Title: Proteins of gastrocnemius muscle from wild-type mice given a control AAV vector [1-339 of 3399]

These mice are the control-vector reference for a study in which the same vector also carried cathepsin B, a lysosomal protease secreted by muscle that has been linked to memory.

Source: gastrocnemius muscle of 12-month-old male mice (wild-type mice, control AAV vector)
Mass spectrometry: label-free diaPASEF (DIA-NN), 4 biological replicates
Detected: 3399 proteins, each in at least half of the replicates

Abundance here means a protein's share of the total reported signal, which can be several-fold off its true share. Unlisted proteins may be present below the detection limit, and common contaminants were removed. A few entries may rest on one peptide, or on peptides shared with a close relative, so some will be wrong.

rank	gene	protein	amount (ppm)	found in
1	Tnnc2	Troponin C, skeletal muscle	20000	4/4
2	Myh4	Myosin-4	19000	4/4
3	Pvalb	Parvalbumin alpha	19000	4/4
4	Pygm	Glycogen phosphorylase, muscle form	17000	4/4
5	Myh8/Myh4/Myh1	Myosin-8	17000	4/4
6	Ldha	L-lactate dehydrogenase A chain	15000	4/4
7	Slc25a4	ADP/ATP translocase 1	15000	4/4
8	Actg2/Acta1	Actin, gamma-enteric smooth muscle	14000	4/4
9	Ckm	Creatine kinase M-type	14000	4/4
10	Atp2a2/Atp2a3/Atp2a1	Sarcoplasmic/endoplasmic reticulum calcium ATPase 2	14000	4/4
11	Pygb/Pygl/Pygm	Glycogen phosphorylase, brain form	13000	4/4
12	Myl1	Myosin light chain 1/3, skeletal muscle isoform	13000	4/4
13	Eno3	Beta-enolase	13000	4/4
14	Myh3/Myh6/Myh4/…	Myosin-3	12000	4/4
15	Aldoa	Fructose-bisphosphate aldolase A	11000	4/4
16	Tpi1	Triosephosphate isomerase	11000	4/4
17	Mybpc2	Myosin-binding protein C, fast-type	11000	4/4
18	Tpm1	Tropomyosin alpha-1 chain	11000	4/4
19	Tpm3/Tpm1/Tpm2	Tropomyosin alpha-3 chain	9900	4/4
20	Pgk1	Phosphoglycerate kinase 1	9300	4/4
21	Atp5f1b	ATP synthase F(1) complex catalytic subunit beta, mitochondrial	8900	4/4
22	Myh7b/Myh3/Myh8/…	Myosin-7B	8300	4/4
23	Ca3	Carbonic anhydrase 3	8200	4/4
24	Myh1	Myosin-1	7500	4/4
25	Tnni2	Troponin I, fast skeletal muscle	6600	4/4
26	Mdh2	Malate dehydrogenase, mitochondrial	6500	4/4
27	Atp2a1	Sarcoplasmic/endoplasmic reticulum calcium ATPase 1	6500	4/4
28	Gapdh	Glyceraldehyde-3-phosphate dehydrogenase	6300	4/4
29	Ttn	Titin	6300	4/4
30	Ubb/Ubc/Rps27a/…	Polyubiquitin-B	6300	4/4
31	Tpm2	Tropomyosin beta chain	6200	4/4
32	Ldb3	LIM domain-binding protein 3	6200	4/4
33	Ak1	Adenylate kinase isoenzyme 1	6000	4/4
34	Tnnt3	Troponin T, fast skeletal muscle	5800	4/4
35	Eno1/Eno2/Eno3	Alpha-enolase	5800	4/4
36	Pfkm	ATP-dependent 6-phosphofructokinase, muscle type	5700	4/4
37	Pgm1	Phosphoglucomutase-1	5500	4/4
38	Gpi	Glucose-6-phosphate isomerase	5500	4/4
39	Myom1	Myomesin-1	5300	4/4
40	Mb	Myoglobin	5000	4/4
41	Ckmt2	Creatine kinase S-type, mitochondrial	5000	4/4
42	Actn3	Alpha-actinin-3	4900	4/4
43	Atp2a3/Atp2a1	Sarcoplasmic/endoplasmic reticulum calcium ATPase 3	4900	4/4
44	Alb	Albumin	4600	4/4
45	Atp5f1a	ATP synthase F(1) complex subunit alpha, mitochondrial	4600	4/4
46	Pgam2/Pgam1	Phosphoglycerate mutase 2	4500	4/4
47	Srl	Sarcalumenin	4500	4/4
48	Acta1	Actin, alpha skeletal muscle	4400	4/4
49	Pdlim5	PDZ and LIM domain protein 5	4300	4/4
50	Myot	Myotilin	4200	4/4
51	Vdac1	Non-selective voltage-gated ion channel VDAC1	4200	4/4
52	Cox7a1	Cytochrome c oxidase subunit 7A1, mitochondrial	4100	4/4
53	Mdh1	Malate dehydrogenase, cytoplasmic	4100	4/4
54	Pygl/Pygm	Glycogen phosphorylase, liver form	4100	4/4
55	Aldoc/Aldoa	Fructose-bisphosphate aldolase C	4100	4/4
56	Pkm	Pyruvate kinase PKM	4000	4/4
57	Cs	Citrate synthase, mitochondrial	4000	4/4
58	Casq1	Calsequestrin-1	3700	4/4
59	Ugp2	UTP--glucose-1-phosphate uridylyltransferase	3600	4/4
60	Ampd1	AMP deaminase 1	3600	4/4
61	Actn2	Alpha-actinin-2	3400	4/4
62	Mpz	Myelin protein P0	3200	4/4
63	Gpd1	Glycerol-3-phosphate dehydrogenase [NAD(+)], cytoplasmic	3200	4/4
64	Myh6/Myh4/Myh7	Myosin-6	3100	4/4
65	Aco2	Aconitate hydratase, mitochondrial	3000	4/4
66	Mtco2	Cytochrome c oxidase subunit 2	2900	4/4
67	Sod1	Superoxide dismutase [Cu-Zn]	2900	4/4
68	Pfkl/Pfkm	ATP-dependent 6-phosphofructokinase, liver type	2800	4/4
69	Uqcrc2	Cytochrome b-c1 complex subunit 2, mitochondrial	2800	4/4
70	Eef1a2	Elongation factor 1-alpha 2	2800	4/4
71	Tuba4a	Tubulin alpha-4A chain	2800	4/4
72	Eef1a1/Eef1a2	Elongation factor 1-alpha 1	2700	4/4
73	Glo1	Lactoylglutathione lyase	2700	4/4
74	Idh3a	Isocitrate dehydrogenase [NAD] subunit alpha, mitochondrial	2600	4/4
75	Dld	Dihydrolipoyl dehydrogenase, mitochondrial	2600	4/4
76	Tubb4b/Tubb5/Tubb2a/…	Tubulin beta-4B chain	2600	4/4
77	Pdlim7	PDZ and LIM domain protein 7	2600	4/4
78	Lgals1	Galectin-1	2500	4/4
79	Apobec2	C->U-editing enzyme APOBEC-2	2500	4/4
80	Serpina1a/Serpina1b/Serpina1c/…	Alpha-1-antitrypsin 1-1	2400	4/4
81	Suclg1	Succinate--CoA ligase [ADP/GDP-forming] subunit alpha, mitochondrial	2400	4/4
82	H2bc7/H2bc14/H2bc3/…	Histone H2B type 1-F/J/L	2300	4/4
83	Myoz1	Myozenin-1	2300	4/4
84	Hadhb	Trifunctional enzyme subunit beta, mitochondrial	2200	4/4
85	Ndufa4	Cytochrome c oxidase subunit NDUFA4	2200	4/4
86	Smyd1	Histone-lysine N-methyltransferase Smyd1	2200	4/4
87	Fabp3	Fatty acid-binding protein, heart	2200	4/4
88	Slc25a3	Solute carrier family 25 member 3	2100	4/4
89	Ogdh	2-oxoglutarate dehydrogenase complex component E1	2100	4/4
90	Atp5pb	ATP synthase peripheral stalk subunit b, mitochondrial	2100	4/4
91	Ndufs3	NADH dehydrogenase [ubiquinone] iron-sulfur protein 3, mitochondrial	2100	4/4
92	Etfb	Electron transfer flavoprotein subunit beta	2100	4/4
93	Anxa6	Annexin A6	2000	4/4
94	Got1	Aspartate aminotransferase, cytoplasmic	2000	4/4
95	Pdha1	Pyruvate dehydrogenase E1 component subunit alpha, somatic form, mitochondrial	2000	4/4
96	Fh	Fumarate hydratase, mitochondrial	2000	4/4
97	Hspe1	10 kDa heat shock protein, mitochondrial	2000	4/4
98	Acadl	Long-chain specific acyl-CoA dehydrogenase, mitochondrial	2000	4/4
99	Uqcr10	Cytochrome b-c1 complex subunit 9	1900	4/4
100	Fhl1	Four and a half LIM domains protein 1	1900	4/4
101	Atp5mf	ATP synthase F(0) complex subunit f, mitochondrial	1900	4/4
102	Capza2	F-actin-capping protein subunit alpha-2	1900	4/4
103	Cox4i1	Cytochrome c oxidase subunit 4 isoform 1, mitochondrial	1900	4/4
104	Slc25a12/Slc25a13	Electrogenic aspartate/glutamate antiporter SLC25A12, mitochondrial	1900	4/4
105	Uqcrc1	Cytochrome b-c1 complex subunit 1, mitochondrial	1800	4/4
106	Ndufa10	NADH dehydrogenase [ubiquinone] 1 alpha subcomplex subunit 10, mitochondrial	1800	4/4
107	Eno2	Gamma-enolase	1700	4/4
108	Ywhae	14-3-3 protein epsilon	1700	4/4
109	Hspa2/Hspa8	Heat shock-related 70 kDa protein 2	1700	4/4
110	Hsp90ab1	Heat shock protein HSP 90-beta	1700	4/4
111	Atp5po	ATP synthase peripheral stalk subunit OSCP, mitochondrial	1600	4/4
112	Klhl41	Kelch-like protein 41	1600	4/4
113	Idh2	Isocitrate dehydrogenase [NADP], mitochondrial	1600	4/4
114	Flnb/Flnc	Filamin-B	1600	4/4
115	Pdhb	Pyruvate dehydrogenase E1 component subunit beta, mitochondrial	1600	4/4
116	Etfa	Electron transfer flavoprotein subunit alpha, mitochondrial	1600	4/4
117	Coq9	Ubiquinone biosynthesis protein COQ9, mitochondrial	1600	4/4
118	Actn1/Actn2	Alpha-actinin-1	1600	4/4
119	Pebp1	Phosphatidylethanolamine-binding protein 1	1600	4/4
120	Atp5pd	ATP synthase peripheral stalk subunit d, mitochondrial	1500	4/4
121	Adsl	Adenylosuccinate lyase	1500	4/4
122	Flnc	Filamin-C	1500	4/4
123	Ldhb	L-lactate dehydrogenase B chain	1500	4/4
124	Atp5f1c	ATP synthase F(1) complex subunit gamma, mitochondrial	1500	4/4
125	Sucla2	Succinate--CoA ligase [ADP-forming] subunit beta, mitochondrial	1500	4/4
126	Ndufb6	NADH dehydrogenase [ubiquinone] 1 beta subcomplex subunit 6	1500	4/4
127	Sdhb	Succinate dehydrogenase [ubiquinone] iron-sulfur subunit, mitochondrial	1500	4/4
128	Cycs	Cytochrome c, somatic	1500	4/4
129	Got2	Aspartate aminotransferase, mitochondrial	1500	4/4
130	Adss1	Adenylosuccinate synthetase isozyme 1	1500	4/4
131	Hhatl	Protein-cysteine N-palmitoyltransferase HHAT-like protein	1500	4/4
132	Mtco1	Cytochrome c oxidase subunit 1	1400	4/4
133	Prph/Vim/Des	Peripherin	1400	4/4
134	Hspa8	Heat shock cognate 71 kDa protein	1400	4/4
135	Atp5me	ATP synthase F(0) complex subunit e, mitochondrial	1400	4/4
136	Des	Desmin	1400	4/4
137	Actn4/Actn1/Actn2	Alpha-actinin-4	1400	4/4
138	Nme2	Nucleoside diphosphate kinase B	1400	4/4
139	Mbp	Myelin basic protein	1300	4/4
140	Vdac2	Non-selective voltage-gated ion channel VDAC2	1300	4/4
141	H4c1	Histone H4	1300	4/4
142	Akr1b1	Aldo-keto reductase family 1 member B1	1300	4/4
143	Ndufa2	NADH dehydrogenase [ubiquinone] 1 alpha subcomplex subunit 2	1300	4/4
144	Cryab	Alpha-crystallin B chain	1300	4/4
145	Ryr1	Ryanodine receptor 1	1300	4/4
146	Slc25a11	Mitochondrial 2-oxoglutarate/malate carrier protein	1300	4/4
147	Ndufs2	NADH dehydrogenase [ubiquinone] iron-sulfur protein 2, mitochondrial	1300	4/4
148	Idh3g	Isocitrate dehydrogenase [NAD] subunit gamma 1, mitochondrial	1200	4/4
149	Cyc1	Cytochrome c1, heme protein, mitochondrial	1200	4/4
150	Tf	Serotransferrin	1200	4/4
151	Hbb-b1/Hbb-b2	Hemoglobin subunit beta-1	1200	4/4
152	Idh1/Idh2	Isocitrate dehydrogenase [NADP] cytoplasmic	1200	4/4
153	Myl3	Myosin light chain 3	1200	4/4
154	Acadvl	Very long-chain specific acyl-CoA dehydrogenase, mitochondrial	1200	4/4
155	Atp5mg	ATP synthase F(0) complex subunit g, mitochondrial	1200	4/4
156	Ndufs1	NADH-ubiquinone oxidoreductase 75 kDa subunit, mitochondrial	1200	4/4
157	Serpina1d	Alpha-1-antitrypsin 1-4	1200	4/4
158	Dbi	Acyl-CoA-binding protein	1200	4/4
159	Nme1/Nme2	Nucleoside diphosphate kinase A	1200	4/4
160	Vapb/Vapa	Vesicle-associated membrane protein-associated protein B	1200	4/4
161	Gstp1	Glutathione S-transferase P 1	1200	4/4
162	Fabp4	Fatty acid-binding protein, adipocyte	1200	4/4
163	Sdha	Succinate dehydrogenase [ubiquinone] flavoprotein subunit, mitochondrial	1200	4/4
164	Pdlim3	PDZ and LIM domain protein 3	1200	4/4
165	Ndufa13	NADH dehydrogenase [ubiquinone] 1 alpha subcomplex subunit 13	1200	4/4
166	Prdx3	Thioredoxin-dependent peroxide reductase, mitochondrial	1100	4/4
167	Hba	Hemoglobin subunit alpha	1100	4/4
168	Vdac3	Non-selective voltage-gated ion channel VDAC3	1100	4/4
169	Synpo2	Synaptopodin-2	1100	4/4
170	Immt	MICOS complex subunit Mic60	1100	4/4
171	Tubb1/Tubb4b/Tubb5/…	Tubulin beta-1 chain	1100	4/4
172	Atp1a2	Sodium/potassium-transporting ATPase subunit alpha-2	1000	4/4
173	Dcn	Decorin	1000	4/4
174	Cox5b	Cytochrome c oxidase subunit 5B, mitochondrial	1000	4/4
175	Hspb6	Heat shock protein beta-6	1000	4/4
176	Acaa2	3-ketoacyl-CoA thiolase, mitochondrial	1000	4/4
177	Psmc5	26S proteasome regulatory subunit 8	1000	4/4
178	Sod2	Superoxide dismutase [Mn], mitochondrial	1000	4/4
179	Hspa1l/Hspa2/Hspa5/…	Heat shock 70 kDa protein 1-like	990	4/4
180	Uqcrq	Cytochrome b-c1 complex subunit 8	990	4/4
181	Cacna1s	Voltage-dependent L-type calcium channel subunit alpha-1S	980	4/4
182	Cpt2	Carnitine O-palmitoyltransferase 2, mitochondrial	970	4/4
183	Dlst	Dihydrolipoyllysine-residue succinyltransferase component of 2-oxoglutarate dehydrogenase complex, mitochondrial	960	4/4
184	Prps1	Ribose-phosphate pyrophosphokinase 1	950	4/4
185	Mybph	Myosin-binding protein H	940	4/4
186	Plec	Plectin	940	4/4
187	Flna/Flnc	Filamin-A	920	4/4
188	Ndufa9	NADH dehydrogenase [ubiquinone] 1 alpha subcomplex subunit 9, mitochondrial	920	4/4
189	Bin1	Myc box-dependent-interacting protein 1	910	4/4
190	Cmbl	Carboxymethylenebutenolidase homolog	890	4/4
191	Cacnb3/Cacnb1	Voltage-dependent L-type calcium channel subunit beta-3	880	4/4
192	H2ac21	Histone H2A type 2-B	870	4/4
193	Rplp2	Large ribosomal subunit protein P2	850	4/4
194	Hadh	Hydroxyacyl-coenzyme A dehydrogenase, mitochondrial	850	4/4
195	Sar1a/Sar1b	Small COPII coat GTPase SAR1A	850	4/4
196	Rtn4	Reticulon-4	850	4/4
197	Serpinb6	Serpin B6	830	4/4
198	Fth1	Ferritin heavy chain	830	4/4
199	Ndufa8	NADH dehydrogenase [ubiquinone] 1 alpha subcomplex subunit 8	830	4/4
200	Afg2a/Katnal2	ATPase family gene 2 protein homolog A	810	3/4
201	Rtn2	Reticulon-2	810	4/4
202	Smarca4	SWI/SNF-related matrix-associated actin-dependent regulator of chromatin subfamily A member 4	810	4/4
203	Eef2	Elongation factor 2	810	4/4
204	Cfl2	Cofilin-2	790	4/4
205	Eef1g	Elongation factor 1-gamma	790	4/4
206	Col6a2	Collagen alpha-2(VI) chain	780	4/4
207	Ndufv1	NADH dehydrogenase [ubiquinone] flavoprotein 1, mitochondrial	780	4/4
208	Mylk2	Myosin light chain kinase 2, skeletal/cardiac muscle	770	4/4
209	Ndufs6	NADH dehydrogenase [ubiquinone] iron-sulfur protein 6, mitochondrial	770	4/4
210	Camk2a/Camk2b/Camk2d/…	Calcium/calmodulin-dependent protein kinase type II subunit alpha	770	4/4
211	Hadha	Trifunctional enzyme subunit alpha, mitochondrial	760	4/4
212	Decr1	2,4-dienoyl-CoA reductase [(3E)-enoyl-CoA-producing], mitochondrial	760	4/4
213	Eci1	Enoyl-CoA delta isomerase 1, mitochondrial	760	4/4
214	Tecr	Very-long-chain enoyl-CoA reductase	750	4/4
215	Ndrg2	Protein NDRG2	750	4/4
216	Pcmt1	Protein-L-isoaspartate(D-aspartate) O-methyltransferase	740	4/4
217	Col6a1	Collagen alpha-1(VI) chain	740	4/4
218	Capzb	F-actin-capping protein subunit beta	730	4/4
219	Eif5a	Eukaryotic translation initiation factor 5A-1	730	4/4
220	P4hb	Protein disulfide-isomerase	730	4/4
221	Actb/Actg1	Actin, cytoplasmic 1	730	4/4
222	Vapa	Vesicle-associated membrane protein-associated protein A	720	4/4
223	Acyp2	Acylphosphatase-2	710	4/4
224	Uqcrfs1	Cytochrome b-c1 complex subunit Rieske, mitochondrial	700	4/4
225	Cox6a2	Cytochrome c oxidase subunit 6A2, mitochondrial	700	4/4
226	Acsl1	Long-chain-fatty-acid--CoA ligase 1	700	4/4
227	Psmc1	26S proteasome regulatory subunit 4	700	4/4
228	Eppk1/Plec	Epiplakin	700	4/4
229	Sdhc	Succinate dehydrogenase cytochrome b560 subunit, mitochondrial	700	4/4
230	Gys1	Glycogen [starch] synthase, muscle	690	4/4
231	Prdx6	Peroxiredoxin-6	690	4/4
232	Macrod1	ADP-ribose glycohydrolase MACROD1	680	4/4
233	Insrr	Insulin receptor-related protein	680	4/4
234	Cox5a	Cytochrome c oxidase subunit 5A, mitochondrial	680	4/4
235	Capza1/Capza2	F-actin-capping protein subunit alpha-1	670	4/4
236	Prdx5	Peroxiredoxin-5, mitochondrial	670	4/4
237	Gstm1/Gstm2/Gstm5/…	Glutathione S-transferase Mu 1	660	4/4
238	Atp5f1d	ATP synthase F(1) complex subunit delta, mitochondrial	660	4/4
239	Il1r1	Interleukin-1 receptor type 1	660	4/4
240	Dlat	Dihydrolipoyllysine-residue acetyltransferase component of pyruvate dehydrogenase complex, mitochondrial	660	4/4
241	Park7	Parkinson disease protein 7 homolog	650	4/4
242	Ndufa5	NADH dehydrogenase [ubiquinone] 1 alpha subcomplex subunit 5	640	4/4
243	Cpt1b	Carnitine O-palmitoyltransferase 1, muscle isoform	640	4/4
244	Hint1	Adenosine 5'-monophosphoramidase HINT1	640	4/4
245	Rab8a/Rab10/Rab1a/…	Ras-related protein Rab-8A	640	4/4
246	Tmem38a	Trimeric intracellular cation channel type A	630	4/4
247	Msn/Rdx	Moesin	620	4/4
248	Atp5pf	ATP synthase peripheral stalk subunit F6, mitochondrial	610	4/4
249	Nebl	LIM zinc-binding domain-containing Nebulette	610	4/4
250	Ndufc2	NADH dehydrogenase [ubiquinone] 1 subunit C2	610	4/4
251	Phkb	Phosphorylase b kinase regulatory subunit beta	610	4/4
252	Atp4a/Atp1a2/Atp1a1	Potassium-transporting ATPase alpha chain 1	600	4/4
253	Cisd1	CDGSH iron-sulfur domain-containing protein 1	600	4/4
254	Mtnd1	NADH-ubiquinone oxidoreductase chain 1	590	4/4
255	Prelp	Prolargin	590	4/4
256	Ndufs7	NADH dehydrogenase [ubiquinone] iron-sulfur protein 7, mitochondrial	590	4/4
257	Trim72	Tripartite motif-containing protein 72	590	4/4
258	Acads	Short-chain specific acyl-CoA dehydrogenase, mitochondrial	590	4/4
259	Dhdh	Trans-1,2-dihydrobenzene-1,2-diol dehydrogenase	590	4/4
260	Rps9	Small ribosomal subunit protein uS4	580	4/4
261	Prdx2	Peroxiredoxin-2	580	4/4
262	Ppia	Peptidyl-prolyl cis-trans isomerase A	580	4/4
263	Hdhd2	Haloacid dehalogenase-like hydrolase domain-containing protein 2	580	4/4
264	Synm	Synemin	580	4/4
265	Phkg1	Phosphorylase b kinase gamma catalytic chain, skeletal muscle/heart isoform	580	4/4
266	Psma6	Proteasome subunit alpha type-6	570	4/4
267	Ube2l3	Ubiquitin-conjugating enzyme E2 L3	570	4/4
268	Atl2	Atlastin-2	570	4/4
269	Myh7	Myosin-7	560	4/4
270	Cacna2d1	Voltage-dependent calcium channel subunit alpha-2/delta-1	560	4/4
271	Me1	NADP-dependent malic enzyme	560	4/4
272	Ndufb5	NADH dehydrogenase [ubiquinone] 1 beta subcomplex subunit 5, mitochondrial	550	4/4
273	Bdh1	D-beta-hydroxybutyrate dehydrogenase, mitochondrial	540	4/4
274	Hspd1	60 kDa heat shock protein, mitochondrial	540	4/4
275	Crat	Carnitine O-acetyltransferase	540	4/4
276	Sar1b	Small COPII coat GTPase SAR1B	530	4/4
277	Cox7a2	Cytochrome c oxidase subunit 7A2, mitochondrial	530	4/4
278	Apoa1	Apolipoprotein A-I	530	4/4
279	Uqcrb	Cytochrome b-c1 complex subunit 7	530	4/4
280	Slc25a5	ADP/ATP translocase 2	530	4/4
281	Hspb1	Heat shock protein beta-1	520	4/4
282	Ttr	Transthyretin	520	4/4
283	Gatd3	Glutamine amidotransferase-like class 1 domain-containing protein 3, mitochondrial	520	4/4
284	Atp5mk	ATP synthase F(0) complex subunit k, mitochondrial	520	4/4
285	Tpt1	Translationally-controlled tumor protein	520	4/4
286	Cmya5	Cardiomyopathy-associated protein 5	510	4/4
287	Myoz3	Myozenin-3	500	4/4
288	Phpt1	14 kDa phosphohistidine phosphatase	500	4/4
289	Prdx4/Prdx1	Peroxiredoxin-4	500	4/4
290	Tmod1/Tmod4	Tropomodulin-1	500	4/4
291	Rps20	Small ribosomal subunit protein uS10	490	4/4
292	Trdn	Triadin	480	4/4
293	Dag1	Dystroglycan 1	480	4/4
294	Cfl1/Cfl2	Cofilin-1	480	4/4
295	Obscn	Obscurin	480	4/4
296	Serpina3k	Serine protease inhibitor A3K	480	4/4
297	Tuba8	Tubulin alpha-8 chain	480	4/4
298	Hsp90aa1/Hsp90ab1	Heat shock protein HSP 90-alpha	480	4/4
299	Aspn	Asporin	470	4/4
300	Acadm	Medium-chain specific acyl-CoA dehydrogenase, mitochondrial	470	4/4
301	Mtch2	Mitochondrial carrier homolog 2	470	4/4
302	Ndufa12	NADH dehydrogenase [ubiquinone] 1 alpha subcomplex subunit 12	460	4/4
303	Echs1	Enoyl-CoA hydratase, mitochondrial	460	4/4
304	Snta1	Alpha-1-syntrophin	450	4/4
305	Rps7	Small ribosomal subunit protein eS7	450	4/4
306	Dusp3	Dual specificity protein phosphatase 3	450	4/4
307	Cavin1	Caveolae-associated protein 1	440	4/4
308	Ndufv2	NADH dehydrogenase [ubiquinone] flavoprotein 2, mitochondrial	440	4/4
309	Cab39	Calcium-binding protein 39	440	4/4
310	Vim/Des	Vimentin	440	4/4
311	Cox6c	Cytochrome c oxidase subunit 6C	430	4/4
312	Hpx	Hemopexin	430	4/4
313	Ogn	Mimecan	430	4/4
314	Ndufb10	NADH dehydrogenase [ubiquinone] 1 beta subcomplex subunit 10	430	4/4
315	Vat1l	Synaptic vesicle membrane protein VAT-1 homolog-like	430	3/4
316	Akr1b8	Aldose reductase-related protein 2	430	4/4
317	Ndufab1	Acyl carrier protein, mitochondrial	420	4/4
318	Myl2	Myosin regulatory light chain 2, ventricular/cardiac muscle isoform	420	4/4
319	Phb2	Prohibitin-2	420	4/4
320	Cdh13	Cadherin-13	420	4/4
321	Sms	Spermine synthase	420	4/4
322	Sh3bgr	SH3 domain-binding glutamic acid-rich protein	420	4/4
323	Tufm	Elongation factor Tu, mitochondrial	410	4/4
324	Gdi2	Rab GDP dissociation inhibitor beta	410	4/4
325	Hspb2	Heat shock protein beta-2	410	4/4
326	Prdx1	Peroxiredoxin-1	410	4/4
327	Aldh6a1	Methylmalonate-semialdehyde/malonate-semialdehyde dehydrogenase [acylating], mitochondrial	410	4/4
328	Rpl27	Large ribosomal subunit protein eL27	410	4/4
329	Gbe1	1,4-alpha-glucan-branching enzyme	400	4/4
330	Vcp	Transitional endoplasmic reticulum ATPase	400	4/4
331	Acat1	Acetyl-CoA acetyltransferase, mitochondrial	400	4/4
332	Fkbp1a	Peptidyl-prolyl cis-trans isomerase FKBP1A	400	4/4
333	Padi2	Protein-arginine deiminase type-2	400	4/4
334	Ppp2r1a	Serine/threonine-protein phosphatase 2A 65 kDa regulatory subunit A alpha isoform	390	4/4
335	Jph2	Junctophilin-2	390	4/4
336	Speg	Striated muscle-specific serine/threonine-protein kinase	390	4/4
337	Gsn	Gelsolin	390	4/4
338	Adipoq	Adiponectin	390	4/4
339	Pbxip1	Pre-B-cell leukemia transcription factor-interacting protein 1	380	4/4

The most abundant proteins are the contractile and calcium-handling machinery of fast-twitch fibres (fast troponins, Myh4, parvalbumin, SERCA1, Actn3) together with glycolytic enzymes such as glycogen phosphorylase, aldolase and beta-enolase, as expected for a predominantly glycolytic muscle. Mitochondrial creatine kinase, ATP synthase and myoglobin point to a smaller oxidative component. Albumin among the more abundant proteins reflects blood and interstitial fluid left in the tissue.